**APOBEC3G DNA dC->dU-editing enzyme APOBEC-3G, Homo sapiens**

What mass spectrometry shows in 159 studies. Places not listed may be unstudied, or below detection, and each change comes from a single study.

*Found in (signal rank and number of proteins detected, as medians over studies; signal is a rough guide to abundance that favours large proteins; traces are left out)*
- mammary xenograft tumor (Homo sapiens with Mus musculus) | rank 1100 of 8100 (1 study)
- HMy2.C1R cells | rank 1200 of 7700 (1 study)
- CD8+ CAR-T cells | rank 1100 of 6400 (1 study)
- nasal mucosa | rank 1000 of 4000 (1 study)
- CD8+ T cells | rank 820 of 2600 (3 studies, 710 to 1700)
- MOLT-4 cells | rank 1300 of 6100 (1 study)
- KG-1a cells | rank 1400 of 6000 (1 study)
- CD8+ T cell clones | rank 1000 of 2800 (1 study)
- chronic lymphocytic leukemia cells | rank 1200 of 3600 (2 studies, 1000 to 1300)
- pleura | rank 1500 of 5500 (1 study)
- T cells | rank 1300 of 4000 (5 studies, 1100 to 1700)
- Ramos cells | rank 1700 of 6700 (2 studies, 1600 to 1800)
- SD-1 cells | rank 1600 of 5700 (1 study)
- induced regulatory T cells | rank 1300 of 3500 (1 study)
- B cells | rank 1600 of 4900 (2 studies, 1200 to 2000)
- CD4+ CAR-T cells | rank 1600 of 5100 (1 study)
- CD4+CCR6+ T cells | rank 1700 of 5000 (1 study)
- NALM-6 cells | rank 2100 of 8100 (1 study)
- SW480 cells | rank 2000 of 6900 (5 studies, 1700 to 3600)
- peripheral blood mononuclear cells | rank 2000 of 6100 (4 studies, 1600 to 3100)
- GAMG cells | rank 2100 of 6600 (1 study)
- JJN-3 cells | rank 2600 of 8400 (1 study)
- activated CD4+ T cells | rank 1600 of 3400 (1 study)
- LP-1 cells | rank 2500 of 8100 (1 study)
- SEM cells | rank 2700 of 8100 (1 study)
- CD4+ T cells | rank 2600 of 7700 (3 studies, 1700 to 4600)
- memory T cells | rank 2200 of 5500 (1 study)
- MM.1S cells | rank 2500 of 6900 (4 studies, 1600 to 3700)
- T2 cells | rank 2100 of 4700 (1 study)
- lung | rank 3000 of 8800 (1 study)
- KG-1 cells | rank 2500 of 6000 (1 study)
- breast tumor | rank 2600 of 6700 (1 study)
- Panc 10.05 cells | rank 2500 of 5500 (1 study)
- THP-1 cells (Homo sapiens with Mycobacterium marinum) | rank 1900 of 3100 (1 study)
- monocyte-derived mature dendritic cells (Homo sapiens with Human alphaherpesvirus 1) | rank 2200 of 3900 (1 study)
- CD3+ T cells | rank 2000 of 3100 (1 study)
- A375 cells | rank 2800 of 6200 (4 studies, 1300 to 4100)
- SW480 and SW620 cells | rank 2300 of 3700 (1 study)
- NCI-H929 cells | rank 3600 of 8500 (1 study)
- bone marrow plasma cells | rank 3000 of 5900 (1 study)
- peripheral blood AML blasts | rank 3000 of 5500 (1 study)
- Ewing sarcoma cells | rank 3400 of 7300 (1 study)
- pelvis bone marrow | rank 3000 of 5500 (1 study)
- JeKo-1 cells | rank 3000 of 5500 (1 study)
- monocyte-derived mature dendritic cells | rank 2500 of 3900 (1 study)
- mobilized peripheral blood CD34+ cells | rank 3700 of 8300 (1 study)
- breast | rank 3100 of 5900 (1 study)
- AML blasts | rank 3100 of 5800 (2 studies, 2800 to 3500)
- monocyte-derived mature dendritic cells (Homo sapiens with Human alphaherpesvirus 2) | rank 2600 of 3800 (1 study)
- oral squamous cell carcinoma | rank 2800 of 4600 (1 study)
- Burkitt lymphoma tumor | rank 2900 of 4900 (1 study)
- lung tumor | rank 3500 of 6800 (2 studies, 3200 to 3800)
- OCI-AML3 cells | rank 2800 of 4300 (1 study)
- mature monocyte-derived dendritic cells | rank 2600 of 3800 (1 study)
- A375R cells | rank 3200 of 5600 (1 study)
- granulosa cells | rank 3200 of 5700 (1 study)
- mature monocyte-derived dendritic cells (Homo sapiens with human herpesvirus 2) | rank 2700 of 3800 (1 study)
- THP-1 macrophages (Homo sapiens with Vaccinia virus) | rank 3700 of 7200 (1 study)
- head and neck squamous cell carcinoma tumor | rank 4100 of 9200 (1 study)
- synovial membrane | rank 3600 of 7000 (1 study)
- peripheral blood leukemia cells | rank 3300 of 5600 (2 studies, 3100 to 3500)
- Hs 578T cells | rank 3400 of 5800 (1 study)
- intermediate monocytes | rank 2800 of 4100 (1 study)
- THP-1 cells | rank 3300 of 5300 (4 studies, 790 to 4000)
- THP-1 macrophages | rank 3100 of 4900 (3 studies, 710 to 3900)
- cultured cancer cells | rank 4100 of 8300 (1 study)
- melanoma | rank 3900 of 7400 (2 studies, 3200 to 4500)
- urinary bladder | rank 3100 of 4600 (1 study)
- SNU-C5 cells (Homo sapiens with Escherichia coli) | rank 4400 of 9100 (1 study)
- A431 cells | rank 4100 of 7900 (1 study)
- leukemic stem/progenitor cells | rank 4100 of 7800 (1 study)
- naive T cells | rank 3500 of 5400 (1 study)
- MV4-11 cells | rank 3800 of 6300 (4 studies, 2600 to 5500)
- SNU-C5 cells | rank 4200 of 8000 (1 study)
- AML cells | rank 3600 of 5700 (2 studies, 3200 to 4000)
- PC-3 cells | rank 3700 of 6000 (4 studies, 2200 to 4700)
- monocyte-derived macrophages | rank 3700 of 5800 (3 studies, 2900 to 4600)
- HEL92.1.7 cells | rank 3700 of 5800 (1 study)
- MIA PaCa-2 cells | rank 4100 of 7000 (1 study)
- HCT116 cells | rank 4100 of 7100 (2 studies, 3000 to 5200)
- THP-1 cells (Homo sapiens with Semliki Forest virus) | rank 3400 of 4900 (1 study)
- Jurkat cells | rank 4100 of 7000 (2 studies, 3400 to 4900)
- RS4;11 cells | rank 3800 of 5800 (1 study)
- tumor | rank 4000 of 6200 (1 study)
- valve interstitial cells | rank 4500 of 7600 (1 study)
- K562 cells | rank 4600 of 7800 (2 studies, 4100 to 5100)
- mesenchymal stem cells | rank 4400 of 7200 (2 studies, 3800 to 5000)
- mesangial cells | rank 4400 of 6800 (1 study)
- WM239A cells | rank 4500 of 7100 (1 study)
- ovarian tumor | rank 4200 of 6400 (1 study)
- RCC4 cells | rank 4200 of 6300 (1 study)
- lymphoma cell lines | rank 5100 of 9100 (1 study)
- CD34+ hematopoietic stem/progenitor cells | rank 4500 of 7000 (1 study)
- DAOY cells | rank 4500 of 7000 (1 study)
- TEX cells | rank 4400 of 6800 (1 study)
- MDA-MB-231 cells | rank 5000 of 8500 (2 studies, 4700 to 5400)
- cholangiocytes | rank 4700 of 7500 (1 study)
- kidney tubular epithelial cells | rank 5400 of 9200 (1 study)
- SK-MEL-2 cells | rank 5000 of 8000 (1 study)
- H460 cells | rank 4600 of 6500 (1 study)
- colorectal tumor | rank 5700 of 10000 (1 study)
- microglia | rank 4900 of 7200 (1 study)
- LM2 cells | rank 5000 of 7400 (1 study)
- HT-1080 cells | rank 5400 of 8200 (1 study)
- LPS141 cells | rank 5400 of 8200 (1 study)
- OPM-2 cells | rank 5500 of 8100 (1 study)
- SK-MEL-28 cells | rank 6500 of 11000 (1 study)
- LS180 cells | rank 7000 of 11000 (1 study)

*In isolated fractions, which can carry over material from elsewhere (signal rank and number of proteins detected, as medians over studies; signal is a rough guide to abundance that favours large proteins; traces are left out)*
- pancreatic ductal adenocarcinoma cells, secretome | rank 300 of 3100 (1 study)
- primary NK cells, extracellular vesicles | rank 460 of 1700 (1 study)
- SW480 cells, culture medium | rank 1200 of 5100 (1 study)

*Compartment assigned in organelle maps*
- nucleus | NCI-H2009 cells

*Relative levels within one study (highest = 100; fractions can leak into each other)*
- pleura cancer cell lines 100, upper aerodigestive tract cancer cell lines 69, haematopoietic and lymphoid cancer cell lines 60, skin cancer cell lines 53, down to biliary tract cancer cell lines 16
- HCC38 cells 100, HCC1419 cells 39, HCC1143 cells 17, CAL-51 cells 14, down to SUM149PT cells 10
- KG-1a cells 100, SD-1 cells 79, KG-1 cells 39, HEL92.1.7 cells 15, down to THP-1 cells 1
- TALL-104 cells 100, MHH-CALL-2 cells 74, KOPN-8 cells 68, MOLT-16 cells 55, down to Jurkat cells 6
- A431 cells 100, SK-MEL-2 cells 60, LPS141 cells 48, K562 cells 44, down to Jurkat cells 28
- Panc 10.05 cells 100, MIA PaCa-2 cells 4, PANC-1 cells 4, SW1990 cells 4
- MOLM-16 cells 100, NOMO-1 cells 50, K562 cells 14

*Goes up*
- 6 Gy irradiation (48 h) vs untreated, in PBRM1 knockout cells [human 1BR3-hTERT immortalized fibroblasts]: 1.6x (n=2)
- gemcitabine (20 nM, 24 h) vs untreated [human A375 melanoma cells]: 1.6x (n=3)
- BRAF-inhibitor-resistant A375R vs parental A375, both DMSO-treated [BRAF-inhibitor-resistant human A375R melanoma cells selected with PLX4032 vs human A375 melanoma cells]: 4.3x (n=4)
- ancestral SARS-CoV-2 (3 days) vs UV-inactivated ancestral virus [human Calu-3 lung adenocarcinoma cells]: 1.8x (n=3)
- ancestral SARS-CoV-2 (3 days) vs not infected [human Calu-3 lung adenocarcinoma cells]: 1.8x (n=3)
- alpha variant SARS-CoV-2 (3 days) vs not infected [human Calu-3 lung adenocarcinoma cells]: 1.5x (n=3)
- ancestral SARS-CoV-2 (7 days) vs UV-inactivated ancestral virus [human Calu-3 lung adenocarcinoma cells]: 1.4x (n=3); this study has 2 more such comparisons
- iTreg vs Th0 polarization, both at 5 days [human CD4+ T cells isolated from blood and cultured in vitro]: 1.4x (n=3)
- HSV-1 infection 36 h vs 0 h [human gingival fibroblasts cultured in vitro]: 1.8x (n=3)
- HSV-1 infection 48 h vs 0 h [human gingival fibroblasts cultured in vitro]: 1.8x (n=3)
- HSV-1 infection 72 h vs 0 h [human gingival fibroblasts cultured in vitro]: 1.7x (n=3)
- 10 µM DUBTAC A1 (48 h) vs DMSO [human Huh7 cells]: 2.6x (n=3)
- serum starvation (0.01% FBS, 1 day) vs complete medium [proliferative early-passage human IMR90 lung fibroblasts]: 1.7x (n=3)
- day 17 of differentiation vs day 0 [human induced pluripotent stem cells differentiated into keratinocytes in culture]: quantified only in Day 17 (n=5)
- CTL019 CAR-T cells (3 days) vs no CAR-T cells, non-targeting control [human JeKo-1 mantle cell lymphoma cells with CRISPR activation]: 2.2x (n=3)
- pitavastatin (24 h) vs DMSO, in BRAF-inhibitor resistant cells [human K029A melanoma cells]: 1.5x (n=3)
- chronic BRAF-inhibitor resistant vs parental, both DMSO-treated [human K029A melanoma cells]: 8x (n=3)
- pitavastatin (24 h) vs DMSO, in LacZ-expressing cells [chronically BRAF-inhibitor adapted human K029A melanoma cells]: 1.3x (n=3)
- lymphocyte-rich hepatocellular carcinoma vs adjacent normal tissue [formalin-fixed paraffin-embedded liver tissue from patients with hepatocellular carcinoma]: 2.6x (n=13)
- LNCaP prostate cancer cells vs benign RWPE-1 cells, both in MEM [human LNCaP prostate cancer cells vs human RWPE-1 benign prostate epithelial cells]: quantified only in LNCaP (n=3)
- YKL-06-102 (24 h) vs DMSO [human MM.1S multiple myeloma cells]: 1.3x (n=2)
- M1 polarization (LPS + IFN-gamma) vs M2 polarization (IL-4 + IL-13) [in vitro polarized macrophages derived from blood monocytes of healthy donors]: 5.5x (n=3)
- PC3 prostate cancer cells vs benign RWPE-1 cells, both in MEM [human PC3 prostate cancer cells vs human RWPE-1 benign prostate epithelial cells]: quantified only in PC3 (n=3)
- compound T (48 h) vs DMSO [human PC3 cells]: 1.5x (n=3)
- CDS2 knockout vs control sgRNA [human SK-MEL-2 melanoma cells]: 1.8x (n=4)
- IFNγ priming vs no priming, both infected with EPEC-0 for 2 h [human SNU-C5 colorectal cancer cells]: 2x (n=2)
- IFNγ priming vs no priming, both infected with EPEC-1 for 2 h [human SNU-C5 colorectal cancer cells]: 2.3x (n=2)
- Semliki Forest virus infection vs mock [human THP-1 cells]: 2.3x (n=4)
- 40 nM bis-HTE-dd-cGAMP for 18 h vs untreated [human THP-1 monocytic cells]: 3x (n=4)
- heat-inactivated MVA (12 h) vs mock-infected (12 h) [PMA-differentiated human THP-1 macrophages]: 2.1x (n=2)
- M1-like polarization (IFN-gamma + LPS) vs M0 macrophages [PMA-differentiated human THP-1 macrophages]: 2x (n=3)
- DON vs untreated [human U1 promonocytic cells latently infected with HIV-1]: 1.3x (n=3)
- DON plus prostratin vs untreated [human U1 promonocytic cells latently infected with HIV-1]: 1.5x (n=3)
- temozolomide for 10 days vs untreated [human U251 glioblastoma cells under continuous temozolomide treatment]: 1.7x (n=5)
- temozolomide for 21 days vs untreated [human U251 glioblastoma cells under continuous temozolomide treatment]: 2.3x (n=5)

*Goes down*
- CR-1-31-B (10 nM, 36 h) vs DMSO [BRAF-inhibitor-resistant human A375R melanoma cells selected with PLX4032]: 1.5x (n=4)
- osteogenic induction for 14 days vs growth medium (day 0), mock control cells [human ASC/TERT1 adipose-derived mesenchymal stem cells carrying an empty vector]: 2.5x (n=3)
- 48 h after BCR stimulation vs before stimulation [primary chronic lymphocytic leukemia B cells from peripheral blood of patients, cultured ex vivo]: 1.5x (n=6)
- 96 h after BCR stimulation vs before stimulation [primary chronic lymphocytic leukemia B cells from peripheral blood of patients, cultured ex vivo]: 2x (n=6)
- STIL vs FOXJ1-negative epithelium [laser-microdissected epithelial cells from human fallopian tube lesions and high-grade serous carcinoma]: 1.9x (n=8)
- p53 signature vs FOXJ1-negative epithelium [laser-microdissected epithelial cells from human fallopian tube lesions and high-grade serous carcinoma]: 1.8x (n=5)
- BRG1 knockout after 8 months vs early time point [human HCT116 colorectal cancer cells]: 1.9x (n=2)
- NCGC-6782 (1 µM, 24 h) vs DMSO [human HT-1080 cells]: 1.9x (n=4)
- iPSC 201B7 vs parental dermal fibroblasts [human induced pluripotent stem cells 201B7 vs human dermal fibroblasts HDF1388 in culture]: quantified only in Fibroblasts (n=3)
- passage 0 vs day 17 of differentiation [human induced pluripotent stem cells differentiated into keratinocytes in culture]: 4.1x (n=5)
- RNF19B activation vs non-targeting control, both after CTL019 CAR-T cells [human JeKo-1 mantle cell lymphoma cells with CRISPR activation]: 1.6x (n=3)
- pitavastatin plus GGPP vs pitavastatin alone, in BRAF-inhibitor resistant cells [human K029A melanoma cells]: 1.5x (n=3)
- palbociclib (7 days) vs DMSO, serum-free medium for the last 24 h [human MDA-MB-231 breast cancer cells]: 1.7x (n=3)
- long-term zinc treatment vs untreated [human PC-3 prostate cancer cells]: quantified only in PC-3 control (n=3)
- signet ring carcinoma cells vs non-cancerous epithelial cells [laser-microdissected cells from formalin-fixed prostate tissue of a patient with signet ring cell carcinoma]: 4.4x (n=3)
- SW620 vs SW480 cells [human SW620 colorectal adenocarcinoma cells vs human SW480 colorectal adenocarcinoma cells]: 1.5x (n=3)
- 2% DMSO vs N2B27 medium without DMSO [human naive pluripotent stem cells differentiated in 2D culture toward trophectoderm]: 1.8x

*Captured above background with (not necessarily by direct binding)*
- wild-type (0 h) CK1α pull-down vs CK1α knockout [anti-CK1α immunoprecipitates from human cultured cells]: 2.8x (n=4)
- wild-type (2 h) CK1α pull-down vs CK1α knockout [anti-CK1α immunoprecipitates from human cultured cells]: 3x (n=4)
- CXXC1 pull-down vs IgG control [anti-IgG, anti-CXXC1 and anti-SETD1 immunoprecipitations from human multiple myeloma cells]: quantified only in CXXC1 IP (n=4)
- 673A-Ald probe pull-down vs DMSO no-probe control [streptavidin pull-downs from human cells with doxycycline-induced NRAS Q61R expression after 14 days of senescence induction]: quantified only in 673A-Ald probe (n=4)
- FOSL1 pull-down vs control IgG [anti-FOSL1 immunoprecipitates from in vitro differentiated human Th17 cells derived from umbilical cord blood naive CD4+ T cells]: quantified only in FOSL1 IP (n=3)

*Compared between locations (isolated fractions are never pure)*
- nucleus vs cytosol, resting cells [Homo sapiens CD4+ T cells]: 2.1x lower (n=3)
- membrane/organelle fraction vs cytosol, resting cells [Homo sapiens CD4+ T cells]: 2.2x lower (n=3)